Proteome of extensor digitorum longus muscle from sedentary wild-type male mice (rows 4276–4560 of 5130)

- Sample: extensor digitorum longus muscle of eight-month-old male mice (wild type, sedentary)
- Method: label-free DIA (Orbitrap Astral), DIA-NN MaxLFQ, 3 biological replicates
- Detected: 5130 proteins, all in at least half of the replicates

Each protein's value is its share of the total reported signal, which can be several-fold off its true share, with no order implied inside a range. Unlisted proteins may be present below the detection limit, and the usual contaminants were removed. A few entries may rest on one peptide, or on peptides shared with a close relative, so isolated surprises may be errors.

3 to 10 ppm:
Predicted gene 2663 (1810009J06Rik); Acetoacetyl-CoA synthetase (Aacs); 4-aminobutyrate aminotransferase, mitochondrial (Abat); ATP-binding cassette sub-family A member 6 (Abca6); ATP-binding cassette sub-family A member 9 (Abca9); Acyl-coenzyme A thioesterase 8 (Acot8); Adenylate cyclase type 2 (Adcy2); Beta-adducin (Add2); All-trans-retinol dehydrogenase [NAD(+)] ADH7 (Adh7); A-kinase anchor protein 8 (Akap8); Delta-1-pyrroline-5-carboxylate synthase (Aldh18a1); Aldehyde dehydrogenase X, mitochondrial (Aldh1b1); Fructose-bisphosphate aldolase (Aldoart1); UDP-N-acetylglucosamine transferase subunit ALG14 (Alg14); RNA demethylase ALKBH5 (Alkbh5); Alpha-protein kinase 2 (Alpk2); Protein angel homolog 2 (Angel2); Ankyrin repeat and KH domain-containing 1 (Ankhd1); Ankyrin repeat domain-containing protein 40 (Ankrd40); Annexin A8 (Anxa8); AP-4 complex subunit mu-1 (Ap4m1); Apolipoprotein C-I (Apoc1); Arginine and glutamate-rich protein 1 (Arglu1); Rho GTPase-activating protein 12 (Arhgap12).
ADP-ribosylation factor-like protein 6-interacting protein 1 (Arl6ip1); Armadillo repeat-containing X-linked protein 3 (Armcx3); Arf-GAP with SH3 domain, ANK repeat and PH domain-containing protein 2 (Asap2); Ankyrin repeat and SOCS box protein 13 (Asb13); Probable phospholipid-transporting ATPase IIA (Atp9a); Tyrosine-protein kinase BAZ1B (Baz1b); BLOC-1-related complex subunit 5 (Borcs5); Ribosome biogenesis protein BRX1 homolog (Brix1); Complement C1s-1 subcomponent (C1s1); Calcitonin gene-related peptide type 1 receptor (Calcrl); Peripheral plasma membrane protein CASK (Cask); Zinc finger protein castor homolog 1 (Casz1); Coiled-coil domain-containing protein 93 (Ccdc93); Cyclin-Y-like protein 1 (Ccnyl1); CD109 antigen (Cd109); CD2-associated protein (Cd2ap); CD5 antigen-like (Cd5l); CD82 antigen (Cd82); Translation initiation factor eIF2 assembly protein (Cdc123); Cell division cycle protein 16 homolog (Cdc16); Hsp90 co-chaperone Cdc37-like 1 (Cdc37l1); Cdc42 effector protein 1 (Cdc42ep1); CDKN2A-interacting protein (Cdkn2aip); CCAAT/enhancer-binding protein zeta (Cebpz).
Charged multivesicular body protein 7 (Chmp7); Cartilage intermediate layer protein 1 (Cilp); COX assembly mitochondrial protein 2 homolog (Cmc2); Calponin-2 (Cnn2); Protein canopy homolog 3 (Cnpy3); Conserved oligomeric Golgi complex subunit 2 (Cog2); COMM domain-containing protein 3 (Commd3); COMM domain-containing protein 4 (Commd4); COMM domain-containing protein 5 (Commd5); Cytochrome c oxidase assembly protein COX11, mitochondrial (Cox11); Cleavage and polyadenylation specificity factor subunit 1 (Cpsf1); Di-N-acetylchitobiase (Ctbs); Pro-cathepsin H (Ctsh); Pre-mRNA-splicing factor CWC22 homolog (Cwc22); Spliceosome-associated protein CWC27 homolog (Cwc27); Ubiquitin carboxyl-terminal hydrolase CYLD (Cyld); Leydig cell tumor 10 kDa protein homolog (D8Ertd738e); Drebrin (Dbn1); Probable ATP-dependent RNA helicase DDX28 (Ddx28); Probable ATP-dependent RNA helicase DDX46 (Ddx46); Dehydrogenase/reductase SDR family member 13 (Dhrs13); Dickkopf-related protein 3 (Dkk3); E3 ubiquitin-protein ligase DTX3L (Dtx3l); Thymidylate kinase (Dtymk).
Dual specificity protein phosphatase 13B (Dusp13b); Dual specificity tyrosine-phosphorylation-regulated kinase 1A (Dyrk1a); Zinc phosphodiesterase ELAC protein 2 (Elac2); Elongator complex protein 2 (Elp2); Epidermal growth factor receptor kinase substrate 8 (Eps8); Exosome complex component RRP4 (Exosc2); Exostosin-like 2 (Extl2); Coagulation factor XIII B chain (F13b); Interferon-gamma-inducible GTPase Ifgga4 protein (F830016B08Rik); Protein FAM185A (Fam185a); Protein FAM3A (Fam3a); FH1/FH2 domain-containing protein 3 (Fhod3); FK506-binding protein 15 (Fkbp15); Peptidyl-prolyl cis-trans isomerase FKBP7 (Fkbp7); Friend virus susceptibility protein 1 (Fv1); Guanylate-binding protein 6 (Gbp6); ADP-ribosylation factor-binding protein GGA2 (Gga2); Golgi-associated plant pathogenesis-related protein 1 (Glipr2); Glycolipid transfer protein (Gltp); Golgi autoantigen, golgin subfamily b, macrogolgin 1 (Golgb1); Glycosylphosphatidylinositol-anchored high density lipoprotein-binding protein 1 (Gpihbp1); Golgi pH regulator (Gpr89); Growth factor receptor-bound protein 10 (Grb10); GRIP1-associated protein 1 (Gripap1).
Glutathione S-transferase A3 (Gsta3); Beta-glucuronidase (Gusb); H1 histone family, member X (H1f10); Hemoglobin subunit epsilon-Y2 (Hbb-y); Protein deacetylase HDAC6 (Hdac6); Heme-binding protein 1 (Hebp1); Hect domain and RLD 3 (Herc3); Hepatocyte growth factor activator serine protease (Hgfac); Heparan-alpha-glucosaminide N-acetyltransferase (Hgsnat); Hydroxymethylglutaryl-CoA synthase, cytoplasmic (Hmgcs1); Protein Hook homolog 1 (Hook1); Intercellular adhesion molecule 1 (Icam1); Interferon-induced transmembrane protein 2 (Ifitm2); Immunoglobulin-like and fibronectin type III domain-containing protein 1 (Igfn1); Immunoglobulin heavy variable 4-1 (Ighv4-1); Immunoglobulin heavy variable 6-3 (Ighv6-3); Immunoglobulin heavy variable 6-6 (Ighv6-6); Immunoglobulin kappa variable 12-46 (Igkv12-46); Inhibitor of nuclear factor kappa-B kinase subunit beta (Ikbkb); Type II inositol 3,4-bisphosphate 4-phosphatase (Inpp4b); Probable E3 ubiquitin-protein ligase IRF2BPL (Irf2bpl); Immunoglobulin superfamily containing leucine-rich repeat protein (Islr); Integrin alpha-5 (Itga5); Protein IWS1 homolog (Iws1).
Junctional cadherin 5-associated protein (Jcad); 3-ketodihydrosphingosine reductase (Kdsr); Kinesin-like protein KIF16B (Kif16b); GTPase KRas (Kras); La-related protein 7 (Larp7); Lethal(2) giant larvae protein homolog 1 (Llgl1); Lon protease homolog 2, peroxisomal (Lonp2); Leucine-rich repeat-containing protein 40 (Lrrc40); E3 ubiquitin-protein ligase listerin (Ltn1); Latexin (Lxn); Leucine zipper transcription factor-like protein 1 (Lztfl1); Transcription factor MafG (Mafg); Beta-mannosidase (Manba); Microtubule-associated serine/threonine-protein kinase 2 (Mast2); Acyl-coenzyme A thioesterase MBLAC2 (Mblac2); Mapk-regulated corepressor-interacting protein 1 (Mcrip1); MAPK regulated corepressor interacting protein 2 (Mcrip2); Calcium uptake protein 2, mitochondrial (Micu2); MIF4G domain-containing protein (Mif4gd); Multiple inositol polyphosphate phosphatase 1 (Minpp1); Target of rapamycin complex subunit LST8 (Mlst8); Max-like protein X (Mlx); Myosin phosphatase Rho-interacting protein (Mprip); 5-taurinomethyluridine-[tRNA] synthase subunit MTO1, mitochondrial (Mto1).
Major urinary protein 1 (Mup1/Mup2); c-Myc-binding protein (Mycbp); Myosin light chain kinase family member 4 (Mylk4); Unconventional myosin-Ie (Myo1e); Unconventional myosin-VI (Myo6); N-alpha-acetyltransferase 16, NatA auxiliary subunit (Naa16); Nuclear receptor coactivator 5 (Ncoa5); Nuclear distribution protein nudE homolog 1 (Nde1); Protein NEDD1 (Nedd1); Nucleoside diphosphate kinase 6 (Nme6); Nitric oxide-associated protein 1 (Noa1); Nitric oxide synthase 3 (Nos3); Nuclear pore complex protein Nup107 (Nup107); Nuclear pore complex protein Nup160 (Nup160); Nucleoporin Nup37 (Nup37); Nuclear pore complex protein Nup88 (Nup88); Oxysterol-binding protein-related protein 6 (Osbpl6); Oxidation resistance protein 1 (Oxr1); Platelet-activating factor acetylhydrolase IB subunit alpha1 (Pafah1b3); Protocadherin alpha C2 (Pcdhac2); PCI domain-containing protein 2 (Pcid2); Protein RRP5 homolog (Pdcd11); PDZ and LIM domain protein 4 (Pdlim4); Proline-, glutamic acid- and leucine-rich protein 1 (Pelp1).
Peroxisomal biogenesis factor 19 (Pex19); Peroxisomal biogenesis factor 3 (Pex3); Pleckstrin homology-like domain family B member 1 (Phldb1); Plakophilin-1 (Pkp1); Group XIIA secretory phospholipase A2 (Pla2g12a); Lysosomal phospholipase A and acyltransferase (Pla2g15); Pleckstrin homology domain-containing family H member 3 (Plekhh3); Pleckstrin homology domain-containing family O member 2 (Plekho2); Phospholipid transfer protein (Pltp); Plasmalemma vesicle-associated protein (Plvap); Plexin-A1 (Plxna1); Plexin-B2 (Plxnb2); DNA-directed RNA polymerases I and III subunit RPAC1 (Polr1c); DNA-directed RNA polymerase II subunit RPB1 (Polr2a); DNA-directed RNA polymerases I, II, and III subunit RPABC1 (Polr2e); DNA-directed RNA polymerase II subunit RPB7 (Polr2g); Suppressor of SWI4 1 homolog (Ppan); Phosphopantothenoylcysteine decarboxylase (Ppcdc); E3 ubiquitin-protein ligase PPP1R11 (Ppp1r11); Proteoglycan 4 (Prg4); Protein arginine N-methyltransferase 3 (Prmt3); Serine protease 23 (Prss23); Phosphoserine aminotransferase (Psat1); Proteasome subunit beta type-10 (Psmb10).
Proline-serine-threonine phosphatase-interacting protein 2 (Pstpip2); Prostaglandin G/H synthase 1 (Ptgs1); Tyrosine-protein phosphatase non-receptor type 23 (Ptpn23); Receptor-type tyrosine-protein phosphatase mu (Ptprm); Ras-related protein Rab-34 (Rab34); Ras-related protein Rab-4A (Rab4a); Rab GTPase-activating protein 1 (Rabgap1); DNA repair protein RAD50 (Rad50); Ral GTPase-activating protein subunit beta (Ralgapb); Ras-related protein Rap-2a (Rap2a); Ribokinase (Rbks); Pre-mRNA-splicing factor RBM22 (Rbm22); Reticulocalbin-1 (Rcn1); Reticulocalbin-3 (Rcn3); RAB11-binding protein RELCH (Relch); RNA exonuclease 4 (Rexo4); Serine/threonine-protein kinase RIO3 (Riok3); Ribosomal oxygenase 2 (Riox2); Ribonuclease 4 (Rnase4); E3 ubiquitin-protein ligase RNF31 (Rnf31); Ribosomal protein S6 kinase alpha-2 (Rps6ka2); Pseudouridylate synthase RPUSD4, mitochondrial (Rpusd4); RRP12-like protein (Rrp12); Protein S100-A9 (S100a9).
Protein Smaug homolog 1 (Samd4a); Selenocysteine lyase (Scly); Stromal cell-derived factor 2-like protein 1 (Sdf2l1); Selenoprotein S (Selenos); Serine incorporator 3 (Serinc3); Splicing factor 3B subunit 4 (Sf3b4); Protein shisa-4 (Shisa4); Long-chain fatty acid transport protein 3 (Slc27a3); Solute carrier family 35 member E1 (Slc35e1); Sodium/hydrogen exchanger 2 (Slc9a2); Beta-1-syntrophin (Sntb1); Proto-oncogene tyrosine-protein kinase Src (Src/Yes1); SRSF protein kinase 3 (Srpk3); Sulfiredoxin-1 (Srxn1); Cohesin subunit SA-2 (Stag2); Double-stranded RNA-binding protein Staufen homolog 2 (Stau2); Syntaxin-binding protein 2 (Stxbp2); Symplekin (Sympk); Serine/threonine-protein kinase TAO1 (Taok1); Antigen peptide transporter 1 (Tap1); RISC-loading complex subunit TARBP2 (Tarbp2); TBC1 domain family member 15 (Tbc1d15); TBC1 domain family member 5 (Tbc1d5); TBC1 domain family member 8B (Tbc1d8b).
Thrombospondin-2 (Thbs2); THO complex subunit 6 homolog (Thoc6); Mitochondrial import inner membrane translocase subunit Tim10 (Timm10); Mitochondrial import inner membrane translocase subunit Tim8 A (Timm8a1); TLC domain-containing protein 4 (Tlcd4); Transmembrane 6 superfamily member 1 (Tm6sf1); Protein O-mannosyl-transferase TMTC3 (Tmtc3); Tripartite motif-containing protein 3 (Trim3); Pre-rRNA-processing protein TSR1 homolog (Tsr1); Tetratricopeptide repeat protein 9A (Ttc9); Gamma-tubulin complex component 2 (Tubgcp2); Ubiquitin-associated domain-containing protein 2 (Ubac2); Ubiquitin-conjugating enzyme E2 E3 (Ube2e3); E3 ubiquitin-protein ligase UBR2 (Ubr2); Putative E3 ubiquitin-protein ligase UBR7 (Ubr7); Ubiquitin domain-containing protein 2 (Ubtd2); Ubiquitin-conjugating enzyme E2 variant 3 (Uevld); Uracil phosphoribosyltransferase homolog (Uprt); Ubiquitin carboxyl-terminal hydrolase 16 (Usp16); U3 small nucleolar RNA-associated protein 18 homolog (Utp18); Vascular endothelial zinc finger 1 (Vezf1); Vacuolar protein sorting-associated protein 51 homolog (Vps51); WW domain-binding protein 11 (Wbp11); tRNA (34-2'-O)-methyltransferase regulator WDR6 (Wdr6).
5'-3' exoribonuclease 2 (Xrn2); Transcriptional repressor protein YY1 (Yy1); Abscission/NoCut checkpoint regulator (Zfyve19); Zinc finger FYVE domain-containing protein (Zfyve9); Zinc finger Ran-binding domain-containing protein 2 (Zranb2).

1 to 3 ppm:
5-aminolevulinate synthase, non-specific, mitochondrial (Alas1); Dipeptidyl peptidase 2 (Dpp7); GRB10-interacting GYF protein 2 (Gigyf2); Glucosamine 6-phosphate N-acetyltransferase (Gnpnat1); Immunoglobulin kappa variable 6-15 (Igkv6-15); Neurobeachin-like 1 (Nbeal1); NADH dehydrogenase [ubiquinone] 1 alpha subcomplex assembly factor 8 (Ndufaf8); Inositol polyphosphate 5-phosphatase OCRL (Ocrl); Phosphatase and actin regulator 4 (Phactr4); Phosphatidylinositol 3-kinase catalytic subunit type 3 (Pik3c3); RalBP1-associated Eps domain-containing protein 1 (Reps1); Nonsense-mediated mRNA decay factor SMG5 (Smg5); THO complex subunit 3 (Thoc3); Protein unc-119 homolog B (Unc119b); DBIRD complex subunit ZNF326 (Znf326); Protein zyg-11 homolog B (Zyg11b).